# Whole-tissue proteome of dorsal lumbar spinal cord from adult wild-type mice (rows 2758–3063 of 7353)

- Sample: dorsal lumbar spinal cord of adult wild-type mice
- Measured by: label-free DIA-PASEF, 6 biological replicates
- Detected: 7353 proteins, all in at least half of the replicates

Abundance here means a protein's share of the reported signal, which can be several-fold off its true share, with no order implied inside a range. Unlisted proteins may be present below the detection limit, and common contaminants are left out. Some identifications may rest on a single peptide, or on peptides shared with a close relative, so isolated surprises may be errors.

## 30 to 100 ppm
gene name	protein name
Aacs	Acetoacetyl-CoA synthetase
Abcf1	ATP-binding cassette sub-family F member 1
Abhd14b	Putative protein-lysine deacylase ABHD14B
Abhd4	(Lyso)-N-acylphosphatidylethanolamine lipase
Acap2	Arf-GAP with coiled-coil, ANK repeat and PH domain-containing protein 2
Acbd6	Acyl-CoA-binding domain-containing protein 6
Ache	Acetylcholinesterase
Acox1	Peroxisomal acyl-coenzyme A oxidase 1
Acrbp	Acrosin-binding protein
Acsf3	Malonate--CoA ligase ACSF3, mitochondrial
Actr3b	Actin-related protein 3B
Adi1	Acireductone dioxygenase
Adprs	ADP-ribosylhydrolase ARH3
Agfg2	Arf-GAP domain and FG repeat-containing protein 2
Agps	Alkyldihydroxyacetonephosphate synthase, peroxisomal
Agrn	Agrin
Ahi1	Jouberin
Aida	Axin interactor, dorsalization-associated protein
Anp32b	Acidic leucine-rich nuclear phosphoprotein 32 family member B
Anp32e	Acidic leucine-rich nuclear phosphoprotein 32 family member E
Anxa11	Annexin A11
Appl2	DCC-interacting protein 13-beta
Arfgef1/Arfgef2	Brefeldin A-inhibited guanine nucleotide-exchange protein 1
Arhgap23	Rho GTPase-activating protein 23
Arhgap32	Rho GTPase-activating protein 32
Arhgef6/Arhgef7	Rho guanine nucleotide exchange factor 6
Arhgef9	Rho guanine nucleotide exchange factor 9
Arih1	E3 ubiquitin-protein ligase ARIH1
Arl1	ADP-ribosylation factor-like protein 1
Arsb	Arylsulfatase B
Asap2	Arf-GAP with SH3 domain, ANK repeat and PH domain-containing protein 2
Atat1	Alpha-tubulin N-acetyltransferase 1
Atg5	Autophagy protein 5
Atg7	Ubiquitin-like modifier-activating enzyme ATG7
Atg9a	Autophagy-related protein 9A
Bag1	BAG family molecular chaperone regulator 1
Bcat2	Branched-chain-amino-acid aminotransferase, mitochondrial
Bgn	Biglycan
Bnip1	Vesicle transport protein SEC20
Bola1	BolA-like protein 1
Bpgm	Bisphosphoglycerate mutase
C2cd2l	Phospholipid transfer protein C2CD2L
Cbr4	3-oxoacyl-[acyl-carrier-protein] reductase
Ccdc25	Coiled-coil domain-containing protein 25
Ccs	Copper chaperone for superoxide dismutase
Cdc42bpa	Serine/threonine-protein kinase MRCK alpha
Cdc42ep4	Cdc42 effector protein 4
Cdip1	Cell death-inducing p53-target protein 1
Cdk14	Cyclin-dependent kinase 14
Cds1	Phosphatidate cytidylyltransferase 1
Cep170b	Centrosomal protein of 170 kDa protein B
Chmp1a	Charged multivesicular body protein 1a
Chmp1b2	Charged multivesicular body protein 1B2
Chmp7	Charged multivesicular body protein 7
Ciapin1	Anamorsin
Clns1a	Methylosome subunit pICln
Cntf	Ciliary neurotrophic factor
Col6a2	Collagen alpha-2(VI) chain
Commd10	COMM domain-containing protein 10
Coq6	Ubiquinone biosynthesis monooxygenase COQ6, mitochondrial
Coq7	NADPH-dependent 3-demethoxyubiquinone 3-hydroxylase, mitochondrial
Coq8a	Atypical kinase COQ8A, mitochondrial
Coro2a	Coronin-2A
Coro7	Coronin-7
Cox7c	Cytochrome c oxidase subunit 7C, mitochondrial
Crtac1	Cartilage acidic protein 1
Csnk1a1	Casein kinase I isoform alpha
Ctsl	Procathepsin L
Cul4a/Cul4b	Cullin-4A
Dag1	Dystroglycan 1
Dao	D-amino-acid oxidase
Dars2	Aspartate--tRNA ligase, mitochondrial
Dcakd	Dephospho-CoA kinase domain-containing protein
Ddx19a	ATP-dependent RNA helicase DDX19A
Dgke	Diacylglycerol kinase epsilon
Dguok	Deoxyguanosine kinase, mitochondrial
Dhps	Deoxyhypusine synthase
Dhx36	ATP-dependent DNA/RNA helicase DHX36
Dkc1	H/ACA ribonucleoprotein complex subunit DKC1
Dnajc3	DnaJ homolog subfamily C member 3
Dpm1	Dolichol-phosphate mannosyltransferase subunit 1
Ebp	3-beta-hydroxysteroid-Delta(8),Delta(7)-isomerase
Eepd1	Endonuclease/exonuclease/phosphatase family domain-containing protein 1
Eif4g2	Eukaryotic translation initiation factor 4 gamma 2
Elmo1	Engulfment and cell motility protein 1
Elmod1	ELMO domain-containing protein 1
Emc4	ER membrane protein complex subunit 4
Eml4	Echinoderm microtubule-associated protein-like 4
Eps8	Epidermal growth factor receptor kinase substrate 8
Exoc8	Exocyst complex component 8
Fa2h	Fatty acid 2-hydroxylase
Faf1	FAS-associated factor 1
Fam114a2	Protein FAM114A2
Fam234b	Protein FAM234B
Fbll1	RNA 2'-O-methyltransferase FBLL1
Fbxo22	F-box only protein 22
Fbxo41	F-box only protein 41
Fbxo45	F-box/SPRY domain-containing protein 1
Fchsd2	F-BAR and double SH3 domains protein 2
Fgg	Fibrinogen gamma chain
Flnb	Filamin-B
Frg1	Protein FRG1
Frmd8	FERM domain-containing protein 8
Fsd1l	FSD1-like protein
Fubp1	Far upstream element-binding protein 1
Fxn	Frataxin, mitochondrial
G3bp1	Ras GTPase-activating protein-binding protein 1
Gabrb2	Gamma-aminobutyric acid receptor subunit beta-2
Gabrb3	Gamma-aminobutyric acid receptor subunit beta-3
Gatb	Glutamyl-tRNA(Gln) amidotransferase subunit B, mitochondrial
Gba	
Get4	Golgi to ER traffic protein 4 homolog
Gigyf2	GRB10-interacting GYF protein 2
Gmppa	Mannose-1-phosphate guanylyltransferase regulatory subunit alpha
Gnpat	Dihydroxyacetone phosphate acyltransferase
Golga3	Golgin subfamily A member 3
GOLGA7B	Golgin subfamily A member 7B
Gpat3	Glycerol-3-phosphate acyltransferase 3
Gria3	Glutamate receptor 3
Grid2	Glutamate receptor ionotropic, delta-2
Grin1	Glutamate receptor ionotropic, NMDA 1
Gripap1	GRIP1-associated protein 1
Gstt3	Glutathione S-transferase theta-3
H2ac11/H2ac12/H2ac13/…	Histone H2A type 1-G
Hccs	Holocytochrome c-type synthase
Hdac2	Histone deacetylase 2
Hhatl	Protein-cysteine N-palmitoyltransferase HHAT-like protein
Hip1r	Huntingtin-interacting protein 1-related protein
Hmbs	Porphobilinogen deaminase
Hook3	Protein Hook homolog 3
Hpx	Hemopexin
Hspb8	Heat shock protein beta-8
Ica1	Islet cell autoantigen 1
Igbp1	Immunoglobulin-binding protein 1
Il1rap	Interleukin-1 receptor accessory protein
Inf2	Inverted formin-2
Ipo4	Importin-4
Isoc2a	Isochorismatase domain-containing protein 2A
Ist1	IST1 homolog
Itfg1	T-cell immunomodulatory protein
Itm2c	Integral membrane protein 2C
Jam2	Junctional adhesion molecule B
Kcnab3	Voltage-gated potassium channel subunit beta-3
Kcnip3	
Kctd8	BTB/POZ domain-containing protein KCTD8
Kdsr	3-ketodihydrosphingosine reductase
Kpna6	Importin subunit alpha-7
Ktn1	Kinectin
Kyat3	Kynurenine--oxoglutarate transaminase 3
Lactb	Serine beta-lactamase-like protein LACTB, mitochondrial
Lamtor4	Ragulator complex protein LAMTOR4
Larp1	La-related protein 1
Lars2	Probable leucine--tRNA ligase, mitochondrial
Letmd1	LETM1 domain-containing protein 1
Lgmn	Legumain
Litaf	Lipopolysaccharide-induced tumor necrosis factor-alpha factor homolog
Lman2l	VIP36-like protein
Lsm2	U6 snRNA-associated Sm-like protein LSm2
Lysmd2	LysM and putative peptidoglycan-binding domain-containing protein 2
Magt1	Dolichyl-diphosphooligosaccharide--protein glycosyltransferase subunit MAGT1
Memo1	Protein MEMO1
Mindy1	Ubiquitin carboxyl-terminal hydrolase MINDY-1
Mmgt1	ER membrane protein complex subunit 5
Mogs	Mannosyl-oligosaccharide glucosidase
Mrpl12	Large ribosomal subunit protein bL12m
Mrpl22	Large ribosomal subunit protein uL22m
Mrpl28	Large ribosomal subunit protein bL28m
Mrpl50	Large ribosomal subunit protein mL50
Mrpl9	Large ribosomal subunit protein bL9m
Mrps15	Small ribosomal subunit protein uS15m
Mrps23	Small ribosomal subunit protein mS23
Mrps28	Small ribosomal subunit protein bS1m
Mrps35	Small ribosomal subunit protein mS35
Mrps5	Small ribosomal subunit protein uS5m
Mterf2	Transcription termination factor 2, mitochondrial
Mtnd4	NADH-ubiquinone oxidoreductase chain 4
Mtres1	Mitochondrial transcription rescue factor 1
Mvp	Major vault protein
Mydgf	Myeloid-derived growth factor
Naa15	N-alpha-acetyltransferase 15, NatA auxiliary subunit
Nbeal2	Neurobeachin-like protein 2
Ncln	BOS complex subunit NCLN
Ndc1	Nucleoporin NDC1
Ndufaf4	NADH dehydrogenase [ubiquinone] 1 alpha subcomplex assembly factor 4
Nexn	Nexilin
Ngdn	Neuroguidin
Ngef	Ephexin-1
Nkiras1	NF-kappa-B inhibitor-interacting Ras-like protein 1
Nol3	Nucleolar protein 3
Nop56	Nucleolar protein 56
Npc2	NPC intracellular cholesterol transporter 2
Nt5m	5'(3')-deoxyribonucleotidase, mitochondrial
Ntaq1	Protein N-terminal glutamine amidohydrolase
Nudcd3	NudC domain-containing protein 3
Osbpl6	Oxysterol-binding protein-related protein 6
Oscp1	Protein OSCP1
P2ry12	P2Y purinoceptor 12
Pacsin3	Protein kinase C and casein kinase II substrate protein 3
Pcbd2	Pterin-4-alpha-carbinolamine dehydratase 2
Pcbp3	Poly(rC)-binding protein 3
Pdk1	[Pyruvate dehydrogenase (acetyl-transferring)] kinase isozyme 1, mitochondrial
Pdpk1	3-phosphoinositide-dependent protein kinase 1
Pdzd8	PDZ domain-containing protein 8
Pfkfb2	6-phosphofructo-2-kinase/fructose-2,6-bisphosphatase 2
Pik3r1	Phosphatidylinositol 3-kinase regulatory subunit alpha
Pin4	Peptidyl-prolyl cis-trans isomerase NIMA-interacting 4
Pitpnc1	Cytoplasmic phosphatidylinositol transfer protein 1
Plaat3	Phospholipase A and acyltransferase 3
Plbd2	Putative phospholipase B-like 2
Plcd1	1-phosphatidylinositol 4,5-bisphosphate phosphodiesterase delta-1
Plcg1	1-phosphatidylinositol 4,5-bisphosphate phosphodiesterase gamma-1
Plcxd3	PI-PLC X domain-containing protein 3
Plscr3	Phospholipid scramblase 3
Plxna2/Plxna4	Plexin-A2
Plxna4	Plexin-A4
Pmpcb	Mitochondrial-processing peptidase subunit beta
Poglut1	Protein O-glucosyltransferase 1
Pon2	Serum paraoxonase/arylesterase 2
Ppp1r11	E3 ubiquitin-protein ligase PPP1R11
Ppp2r2d	Serine/threonine-protein phosphatase 2A 55 kDa regulatory subunit B delta isoform
Pptc7	Protein phosphatase PTC7 homolog
Prkce	Protein kinase C epsilon type
Psen1	Presenilin-1
Psme2	Proteasome activator complex subunit 2
Pts	6-pyruvoyl tetrahydrobiopterin synthase
Qtrt1	Queuine tRNA-ribosyltransferase catalytic subunit 1
Rab12	Ras-related protein Rab-12
Rab24	Ras-related protein Rab-24
Rab9b	Ras-related protein Rab-9B
Raly	RNA-binding protein Raly
Ranbp3	Ran-binding protein 3
Rap2c	Ras-related protein Rap-2c
Rasa3	Ras GTPase-activating protein 3
Rbm17	Splicing factor 45
Rbm8a	RNA-binding protein 8A
Rbp1	Retinol-binding protein 1
Rcc2	Protein RCC2
Rgs17	Regulator of G-protein signaling 17
Ric8a	Chaperone Ric-8A
RtcA	RNA 3'-terminal phosphate cyclase
S100a10	Protein S100-A10
S100a16	Protein S100-A16
Safb	Scaffold attachment factor B1
Sardh	Sarcosine dehydrogenase, mitochondrial
Scarb2	Lysosome membrane protein 2
Scd1	Acyl-CoA desaturase 1
Scfd2	Sec1 family domain-containing protein 2
Sec62	Translocation protein SEC62
Selenot	Thioredoxin reductase-like selenoprotein T
Sema4d	Semaphorin-4D
Serpinf1	Pigment epithelium-derived factor
Sf3b1	Splicing factor 3B subunit 1
Sgsm1	Small G protein signaling modulator 1
Sh3rf3	E3 ubiquitin-protein ligase SH3RF3
Shfl	Shiftless antiviral inhibitor of ribosomal frameshifting protein homolog
Slc20a2	Sodium-dependent phosphate transporter 2
Slc4a1	Band 3 anion transport protein
Slmap	Sarcolemmal membrane-associated protein
Smarca5	SWI/SNF-related matrix-associated actin-dependent regulator of chromatin subfamily A member 5
Snap29	Synaptosomal-associated protein 29
Snrpb	Small nuclear ribonucleoprotein-associated protein B
Snrpb2	U2 small nuclear ribonucleoprotein B''
Snrpg	Small nuclear ribonucleoprotein G
Snx16	Sorting nexin-16
Sos1	Son of sevenless homolog 1
Spryd4	SPRY domain-containing protein 4
Srsf4	Serine/arginine-rich splicing factor 4
Srsf5	Serine/arginine-rich splicing factor 5
Ssr3	Translocon-associated protein subunit gamma
Stim1	Stromal interaction molecule 1
Strada	STE20-related kinase adapter protein alpha
Stx8	Syntaxin-8
Sumo1	Small ubiquitin-related modifier 1
Supt16h	FACT complex subunit SPT16
Supv3l1	ATP-dependent RNA helicase SUPV3L1, mitochondrial
Svop	Synaptic vesicle 2-related protein
Syngap1	Ras/Rap GTPase-activating protein SynGAP
Tamm41	Phosphatidate cytidylyltransferase, mitochondrial
Tecpr1	Tectonin beta-propeller repeat-containing protein 1
Tesc	Calcineurin B homologous protein 3
Thumpd1	THUMP domain-containing protein 1
Timm10	Mitochondrial import inner membrane translocase subunit Tim10
Timm22	Mitochondrial import inner membrane translocase subunit Tim22
Tlcd3b	Ceramide synthase
Tmem167a	Protein kish-A
Tnik	Traf2 and NCK-interacting protein kinase
Tomm40l	Mitochondrial import receptor subunit TOM40B
Twf2	Twinfilin-2
Ube2f	NEDD8-conjugating enzyme UBE2F
Ube4b	Ubiquitin conjugation factor E4 B
Ubl5	Ubiquitin-like protein 5
Ubqln2	Ubiquilin-2
Ufm1	Ubiquitin-fold modifier 1
Vac14	Protein VAC14 homolog
Vamp7	Vesicle-associated membrane protein 7
Vps11	Vacuolar protein sorting-associated protein 11 homolog
Vps16	Vacuolar protein sorting-associated protein 16 homolog
Vps36	Vacuolar protein-sorting-associated protein 36
Washc4	WASH complex subunit 4
Wasl	Actin nucleation-promoting factor WASL
Wdr48	WD repeat-containing protein 48
Wdr77	Methylosome protein WDR77
Wfs1	Wolframin
Wwox	WW domain-containing oxidoreductase
Xpnpep3	Xaa-Pro aminopeptidase 3
Zmpste24	CAAX prenyl protease 1 homolog